**Danio rerio ATP-binding cassette, sub-family B (MDR/TAP), member 4 (abcb4)**

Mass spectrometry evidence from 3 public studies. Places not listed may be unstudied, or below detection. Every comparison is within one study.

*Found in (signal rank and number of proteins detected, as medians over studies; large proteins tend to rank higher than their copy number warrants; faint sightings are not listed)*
  ventricle; rank 1700 of 5000 (1 study)
  larval trunk; rank 1900 of 5700 (1 study)
  atrium; rank 2300 of 5300 (1 study)
  liver; rank 3600 of 5200 (1 study)